== PSMD12, Proteasome 26S subunit, non-ATPase 12, Chlorocebus sabaeus [A0A0D9QVY1] ==

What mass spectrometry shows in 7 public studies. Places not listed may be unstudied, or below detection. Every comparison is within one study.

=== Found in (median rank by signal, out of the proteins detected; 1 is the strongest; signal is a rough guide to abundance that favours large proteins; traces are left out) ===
- Vero E6 cells (Chlorocebus sabaeus with Severe acute respiratory syndrome coronavirus 2)  #550 of 2900 (6 studies, 330 to 1700)
- COS-7 cells  #1100 of 7900 (1 study)
- Vero E6 cells  #1400 of 5100 (2 studies, 1000 to 1900)